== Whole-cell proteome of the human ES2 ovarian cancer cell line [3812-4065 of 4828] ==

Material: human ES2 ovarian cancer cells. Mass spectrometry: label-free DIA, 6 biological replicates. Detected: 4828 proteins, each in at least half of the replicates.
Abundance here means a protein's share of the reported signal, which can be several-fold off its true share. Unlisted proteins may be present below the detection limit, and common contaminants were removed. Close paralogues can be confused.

TOM1L2 (TOM1-like protein 2): 17 ppm; CCDC25 (Coiled-coil domain-containing protein 25): 17 ppm; DYNLT3 (Dynein light chain Tctex-type 3): 17 ppm; PRMT7 (Protein arginine N-methyltransferase 7): 17 ppm; WDR48 (WD repeat-containing protein 48): 17 ppm; SRPK2 (SRSF protein kinase 2): 17 ppm; ITPRID2 (Protein ITPRID2): 17 ppm; TPBG (Trophoblast glycoprotein): 17 ppm; UNG (Uracil-DNA glycosylase): 17 ppm; SLC4A2 (Anion exchange protein 2): 17 ppm, detected in 3 of 6; BRD3 (Bromodomain-containing protein 3): 17 ppm; PTGR3 (Prostaglandin reductase 3): 17 ppm; PTTG1/PTTG2 (Securin): 17 ppm.
UXT (Protein UXT): 17 ppm, detected in 5 of 6; CTU1 (Cytoplasmic tRNA 2-thiolation protein 1): 17 ppm; AFF4 (AF4/FMR2 family member 4): 17 ppm; TGOLN2 (Trans-Golgi network integral membrane protein 2): 17 ppm; F8A1 (40-kDa huntingtin-associated protein): 17 ppm, detected in 5 of 6; HEATR3 (HEAT repeat-containing protein 3): 17 ppm; CCDC51 (Mitochondrial potassium channel): 17 ppm; CHD8 (Chromodomain-helicase-DNA-binding protein 8): 17 ppm; NUP58 (Nucleoporin p58/p45): 17 ppm; TKFC (Triokinase/FMN cyclase): 17 ppm; SRSF4 (Serine/arginine-rich splicing factor 4): 17 ppm; SNCA (Alpha-synuclein): 17 ppm; CCDC43 (Coiled-coil domain-containing protein 43): 17 ppm.
ILVBL (2-hydroxyacyl-CoA lyase 2): 17 ppm; PPP3R1 (Calcineurin subunit B type 1): 17 ppm; PRKAG2 (5'-AMP-activated protein kinase subunit gamma-2): 17 ppm, detected in 4 of 6; LIMD1 (LIM domain-containing protein 1): 17 ppm; SEC24B (Protein transport protein Sec24B): 17 ppm; DENND4C (DENN domain-containing protein 4C): 17 ppm; FAM114A2 (Protein FAM114A2): 17 ppm; RAB5B (Ras-related protein Rab-5B): 17 ppm; EHBP1 (EH domain-binding protein 1): 17 ppm; MFAP1 (Microfibrillar-associated protein 1): 17 ppm; IL1RAP (Interleukin-1 receptor accessory protein): 17 ppm, detected in 5 of 6; EPN1 (Epsin-1): 17 ppm; MYO18A (Unconventional myosin-XVIIIa): 17 ppm.
ZNF148 (Zinc finger protein 148): 17 ppm; EXOC3 (Exocyst complex component 3): 17 ppm, detected in 5 of 6; MXRA7 (Matrix-remodeling-associated protein 7): 17 ppm; SPRY4 (Protein sprouty homolog 4): 17 ppm; OTOA (Otoancorin): 17 ppm, detected in 3 of 6; ANKLE2 (Ankyrin repeat and LEM domain-containing protein 2): 17 ppm; ZMPSTE24 (CAAX prenyl protease 1 homolog): 17 ppm; PLEKHF2 (Pleckstrin homology domain-containing family F member 2): 17 ppm, detected in 4 of 6; HS1BP3 (HCLS1-binding protein 3): 17 ppm, detected in 4 of 6; RAB29 (Ras-related protein Rab-7L1): 17 ppm; TRMT1L (tRNA (guanine(27)-N(2))-dimethyltransferase): 16 ppm; CKAP2 (Cytoskeleton-associated protein 2): 16 ppm; DTX3L (E3 ubiquitin-protein ligase DTX3L): 16 ppm.
BMI1 (Polycomb complex protein BMI-1): 16 ppm; GLT8D1 (Glycosyltransferase 8 domain-containing protein 1): 16 ppm; COG5 (Conserved oligomeric Golgi complex subunit 5): 16 ppm; DUS3L (tRNA-dihydrouridine(47) synthase [NAD(P)(+)]-like): 16 ppm; NSMCE4A (Non-structural maintenance of chromosomes element 4 homolog A): 16 ppm, detected in 4 of 6; RABEP1 (Rab GTPase-binding effector protein 1): 16 ppm; RIOK1 (Serine/threonine-protein kinase RIO1): 16 ppm; ARMC10 (Armadillo repeat-containing protein 10): 16 ppm, detected in 3 of 6; MINK1 (Misshapen-like kinase 1): 16 ppm; CERT1 (Ceramide transfer protein): 16 ppm, detected in 5 of 6; NFKB1 (Nuclear factor NF-kappa-B p105 subunit): 16 ppm; SARS2 (Serine--tRNA ligase, mitochondrial): 16 ppm; DDX31 (ATP-dependent DNA helicase DDX31): 16 ppm, detected in 5 of 6.
USP25 (Ubiquitin carboxyl-terminal hydrolase 25): 16 ppm, detected in 5 of 6; PALLD (Palladin): 16 ppm, detected in 4 of 6; MPC2 (Mitochondrial pyruvate carrier 2): 16 ppm; MPZL1 (Myelin protein zero-like protein 1): 16 ppm; MRPS35 (Small ribosomal subunit protein mS35): 16 ppm; NAGA (Alpha-N-acetylgalactosaminidase): 16 ppm, detected in 5 of 6; DOCK10 (Dedicator of cytokinesis protein 10): 16 ppm; CASP7 (Caspase-7): 16 ppm, detected in 4 of 6; ASDURF (ASNSD1 upstream open reading frame protein): 16 ppm; LCMT2 (tRNA wybutosine-synthesizing protein 4): 16 ppm; FIBP (Acidic fibroblast growth factor intracellular-binding protein): 16 ppm; MFSD1 (Lysosomal dipeptide transporter MFSD1): 16 ppm, detected in 5 of 6; AKAP13 (A-kinase anchor protein 13): 16 ppm.
DCTD (Deoxycytidylate deaminase): 16 ppm; STOM (Stomatin): 16 ppm; COG3 (Conserved oligomeric Golgi complex subunit 3): 16 ppm; MRRF (Ribosome-recycling factor, mitochondrial): 16 ppm; TTC27 (Tetratricopeptide repeat protein 27): 16 ppm; NECTIN2 (Nectin-2): 16 ppm, detected in 5 of 6; PIP4K2A (Phosphatidylinositol 5-phosphate 4-kinase type-2 alpha): 16 ppm; STAG2 (Cohesin subunit SA-2): 16 ppm; MTM1 (Myotubularin): 16 ppm, detected in 3 of 6; HECTD3 (E3 ubiquitin-protein ligase HECTD3): 16 ppm; MDP1 (Magnesium-dependent phosphatase 1): 16 ppm, detected in 5 of 6; EXOC5 (Exocyst complex component 5): 16 ppm; IDH3G (Isocitrate dehydrogenase [NAD] subunit gamma, mitochondrial): 16 ppm.
CCNY (Cyclin-Y): 16 ppm; RBM33 (RNA-binding protein 33): 16 ppm; PPP1R9B (Neurabin-2): 16 ppm; NOP10 (H/ACA ribonucleoprotein complex subunit 3): 16 ppm; NADK (NAD kinase): 16 ppm, detected in 5 of 6; USP13 (Ubiquitin carboxyl-terminal hydrolase 13): 16 ppm; RAB8A (Ras-related protein Rab-8A): 16 ppm; PIGS (GPI-anchor transamidase component PIGS): 16 ppm; CCDC86 (Coiled-coil domain-containing protein 86): 16 ppm; C2CD5 (C2 domain-containing protein 5): 16 ppm; PDLIM2 (PDZ and LIM domain protein 2): 16 ppm; PARP4 (Protein mono-ADP-ribosyltransferase PARP4): 16 ppm, detected in 5 of 6; UBE2A (Ubiquitin-conjugating enzyme E2 A): 16 ppm, detected in 3 of 6.
ASCC1 (Activating signal cointegrator 1 complex subunit 1): 16 ppm; PPWD1 (Peptidylprolyl isomerase domain and WD repeat-containing protein 1): 16 ppm; COIL (Coilin): 16 ppm; WDR26 (WD repeat-containing protein 26): 16 ppm; MVB12A (Multivesicular body subunit 12A): 16 ppm; PDE6D (Retinal rod rhodopsin-sensitive cGMP 3',5'-cyclic phosphodiesterase subunit delta): 15 ppm; IRF2BP1 (Interferon regulatory factor 2-binding protein 1): 15 ppm; DNM1 (Dynamin-1): 15 ppm; DPH2 (2-(3-amino-3-carboxypropyl)histidine synthase subunit 2): 15 ppm; TRIM56 (E3 ubiquitin-protein ligase TRIM56): 15 ppm; NEDD4 (E3 ubiquitin-protein ligase NEDD4): 15 ppm; CFAP298 (Cilia- and flagella-associated protein 298): 15 ppm; YTHDF1 (YTH domain-containing family protein 1): 15 ppm.
ARHGEF10 (Rho guanine nucleotide exchange factor 10): 15 ppm; CC2D1B (Coiled-coil and C2 domain-containing protein 1B): 15 ppm; FHL3 (Four and a half LIM domains protein 3): 15 ppm; PLIN2 (Perilipin-2): 15 ppm; WIPF2 (WAS/WASL-interacting protein family member 2): 15 ppm; DYNC2H1 (Cytoplasmic dynein 2 heavy chain 1): 15 ppm, detected in 5 of 6; EGLN1 (Egl nine homolog 1): 15 ppm; BET1 (BET1 homolog): 15 ppm; EEFSEC (Selenocysteine-specific elongation factor): 15 ppm, detected in 5 of 6; KIF1C/KIF1B/KIF1A (Kinesin-like protein KIF1C): 15 ppm, detected in 5 of 6; MED20 (Mediator of RNA polymerase II transcription subunit 20): 15 ppm; FLYWCH2 (FLYWCH family member 2): 15 ppm; CTSL (Procathepsin L): 15 ppm.
ECT2 (Protein ECT2): 15 ppm, detected in 4 of 6; AKT1S1 (Proline-rich AKT1 substrate 1): 15 ppm; MAD1L1 (Mitotic spindle assembly checkpoint protein MAD1): 15 ppm; STK10 (Serine/threonine-protein kinase 10): 15 ppm; ALG9 (Alpha-1,2-mannosyltransferase ALG9): 15 ppm; MRM1 (rRNA methyltransferase 1, mitochondrial): 15 ppm; DPP7 (Dipeptidyl peptidase 2): 15 ppm; SMG1 (Serine/threonine-protein kinase SMG1): 15 ppm, detected in 5 of 6; TRNT1 (CCA tRNA nucleotidyltransferase 1, mitochondrial): 15 ppm; MCCC1 (Methylcrotonoyl-CoA carboxylase subunit alpha, mitochondrial): 15 ppm; RBM6 (RNA-binding protein 6): 15 ppm; CCDC102A (Coiled-coil domain-containing protein 102A): 15 ppm; CD9 (CD9 antigen): 15 ppm, detected in 4 of 6.
S100A6 (Protein S100-A6): 15 ppm; LDB1 (LIM domain-binding protein 1): 15 ppm; C9orf50 (Uncharacterized protein C9orf50): 15 ppm, detected in 3 of 6; DICER1 (Endoribonuclease Dicer): 15 ppm; TBC1D2 (TBC1 domain family member 2A): 15 ppm, detected in 4 of 6; TAF2 (Transcription initiation factor TFIID subunit 2): 15 ppm; IRAK1 (Interleukin-1 receptor-associated kinase 1): 15 ppm; PHYHD1 (Phytanoyl-CoA dioxygenase domain-containing protein 1): 15 ppm; SIPA1 (Signal-induced proliferation-associated protein 1): 15 ppm; VPS18 (Vacuolar protein sorting-associated protein 18 homolog): 15 ppm; P3H2 (Prolyl 3-hydroxylase 2): 15 ppm; C5orf22 (UPF0489 protein C5orf22): 15 ppm; YTHDC1 (YTH domain-containing protein 1): 15 ppm.
CKAP2L (Cytoskeleton-associated protein 2-like): 15 ppm, detected in 5 of 6; CYFIP2 (Cytoplasmic FMR1-interacting protein 2): 15 ppm; TXNL4A (Thioredoxin-like protein 4A): 15 ppm; CKS2 (Cyclin-dependent kinases regulatory subunit 2): 15 ppm; KIF13B (Kinesin-like protein KIF13B): 15 ppm, detected in 3 of 6; LRRC41 (Leucine-rich repeat-containing protein 41): 15 ppm; MYO5A (Unconventional myosin-Va): 15 ppm; ELOVL1 (Very long chain fatty acid elongase 1): 15 ppm; ALG3 (Dol-P-Man:Man(5)GlcNAc(2)-PP-Dol alpha-1,3-mannosyltransferase): 15 ppm; GFM2 (Ribosome-releasing factor 2, mitochondrial): 15 ppm, detected in 5 of 6; DDX28 (Probable ATP-dependent RNA helicase DDX28): 15 ppm, detected in 5 of 6; NDUFA7 (NADH dehydrogenase [ubiquinone] 1 alpha subcomplex subunit 7): 15 ppm; Mgu (Uroporphyrinogen-III synthase): 15 ppm, detected in 5 of 6.
MIA3 (Transport and Golgi organization protein 1 homolog): 15 ppm; ZNG1B/ZNG1A (Zinc-regulated GTPase metalloprotein activator 1B): 15 ppm; TMEM192 (Transmembrane protein 192): 15 ppm; POLR3A (DNA-directed RNA polymerase III subunit RPC1): 15 ppm; PSMG4 (Proteasome assembly chaperone 4): 15 ppm; NIBAN1 (Protein Niban 1): 15 ppm; FARP1 (FERM, ARHGEF and pleckstrin domain-containing protein 1): 15 ppm, detected in 5 of 6; IPO11 (Importin-11): 15 ppm; DCPS (m7GpppX diphosphatase): 15 ppm; CTDP1 (RNA polymerase II subunit A C-terminal domain phosphatase): 15 ppm; LDAH (Lipid droplet-associated hydrolase): 15 ppm; IFI44 (Interferon-induced protein 44): 15 ppm; TFIP11 (Tuftelin-interacting protein 11): 15 ppm.
NFKBIB (NF-kappa-B inhibitor beta): 15 ppm; WASHC4 (WASH complex subunit 4): 15 ppm; CDCA8 (Borealin): 15 ppm; MRPS21 (Small ribosomal subunit protein bS21m): 15 ppm; SDHC (Succinate dehydrogenase cytochrome b560 subunit, mitochondrial): 15 ppm, detected in 4 of 6; CNPY3 (Protein canopy homolog 3): 15 ppm; ATP2C1 (Calcium-transporting ATPase type 2C member 1): 15 ppm; GINS2 (DNA replication complex GINS protein PSF2): 15 ppm; BPTF (Nucleosome-remodeling factor subunit BPTF): 15 ppm; TSEN34 (tRNA-splicing endonuclease subunit Sen34): 15 ppm; ZFYVE16 (Zinc finger FYVE domain-containing protein 16): 15 ppm; CEMIP2 (Cell surface hyaluronidase CEMIP2): 15 ppm, detected in 4 of 6; MTRR (Methionine synthase reductase): 14 ppm.
THAP11 (THAP domain-containing protein 11): 14 ppm, detected in 5 of 6; TMEM41A (Transmembrane protein 41A): 14 ppm, detected in 5 of 6; ANKHD1 (Ankyrin repeat and KH domain-containing protein 1): 14 ppm; MTMR14 (Phosphatidylinositol-3,5-bisphosphate 3-phosphatase MTMR14): 14 ppm, detected in 4 of 6; SMAP (Small acidic protein): 14 ppm; METTL2B/METTL2A (tRNA N(3)-cytidine methyltransferase METTL2B): 14 ppm; FAM120B (Constitutive coactivator of peroxisome proliferator-activated receptor gamma): 14 ppm; SDE2 (Splicing regulator SDE2): 14 ppm; CPVL (Probable serine carboxypeptidase CPVL): 14 ppm, detected in 5 of 6; GAN (Gigaxonin): 14 ppm; FNTB (Protein farnesyltransferase subunit beta): 14 ppm; LTN1 (E3 ubiquitin-protein ligase listerin): 14 ppm; RALB (Ras-related protein Ral-B): 14 ppm.
CEP170B (Centrosomal protein of 170 kDa protein B): 14 ppm, detected in 5 of 6; DTL (Denticleless protein homolog): 14 ppm, detected in 5 of 6; PARG (Poly(ADP-ribose) glycohydrolase): 14 ppm; ARFGAP3 (ADP-ribosylation factor GTPase-activating protein 3): 14 ppm; GALNT7 (N-acetylgalactosaminyltransferase 7): 14 ppm, detected in 5 of 6; SAP30 (Histone deacetylase complex subunit SAP30): 14 ppm; P3H4 (Endoplasmic reticulum protein SC65): 14 ppm; C11orf54 (Ester hydrolase C11orf54): 14 ppm; COX6B1 (Cytochrome c oxidase subunit 6B1): 14 ppm; RIF1 (Telomere-associated protein RIF1): 14 ppm; NEDD1 (Protein NEDD1): 14 ppm; CHAF1B (Chromatin assembly factor 1 subunit B): 14 ppm; SEL1L (Protein sel-1 homolog 1): 14 ppm, detected in 5 of 6.
ZMYM2 (Zinc finger MYM-type protein 2): 14 ppm, detected in 5 of 6; CLPTM1 (Putative lipid scramblase CLPTM1): 14 ppm; TMTC3 (Protein O-mannosyl-transferase TMTC3): 14 ppm; TBC1D22A (TBC1 domain family member 22A): 14 ppm; RDH10 (Retinol dehydrogenase 10): 14 ppm, detected in 4 of 6; ASF1A (Histone chaperone ASF1A): 14 ppm; TTYH3 (Protein tweety homolog 3): 14 ppm, detected in 4 of 6; ISCU (Iron-sulfur cluster assembly enzyme ISCU): 14 ppm; RNF126 (E3 ubiquitin-protein ligase RNF126): 14 ppm; RAD51AP1 (RAD51-associated protein 1): 14 ppm; IAH1 (Isoamyl acetate-hydrolyzing esterase 1 homolog): 14 ppm; MGLL (Monoglyceride lipase): 14 ppm; MMAB (Corrinoid adenosyltransferase MMAB): 14 ppm.
COA3 (Cytochrome c oxidase assembly factor 3 homolog, mitochondrial): 14 ppm, detected in 5 of 6; TYW5 (tRNA wybutosine-synthesizing protein 5): 14 ppm, detected in 4 of 6; ZC3H7A (Zinc finger CCCH domain-containing protein 7A): 14 ppm; ERGIC2 (Endoplasmic reticulum-Golgi intermediate compartment protein 2): 14 ppm, detected in 4 of 6; KIFC1 (Kinesin-like protein KIFC1): 14 ppm; KIRREL1 (Kin of IRRE-like protein 1): 14 ppm; MSRB2 (Methionine-R-sulfoxide reductase B2, mitochondrial): 14 ppm, detected in 4 of 6; AGO1 (Protein argonaute-1): 14 ppm, detected in 4 of 6; ERI3 (ERI1 exoribonuclease 3): 14 ppm; UQCC2 (Ubiquinol-cytochrome c reductase complex assembly factor 2): 14 ppm, detected in 5 of 6; NAF1 (H/ACA ribonucleoprotein complex non-core subunit NAF1): 14 ppm; MTG1 (Mitochondrial ribosome-associated GTPase 1): 14 ppm; APP (Amyloid-beta precursor protein): 14 ppm, detected in 5 of 6.
CSNK1E (Casein kinase I isoform epsilon): 14 ppm; ALG1 (Chitobiosyldiphosphodolichol beta-mannosyltransferase): 14 ppm; INTS2 (Integrator complex subunit 2): 14 ppm; BRD1 (Bromodomain-containing protein 1): 13 ppm, detected in 5 of 6; STAG1 (Cohesin subunit SA-1): 13 ppm; PHF10 (PHD finger protein 10): 13 ppm; COMMD3 (COMM domain-containing protein 3): 13 ppm.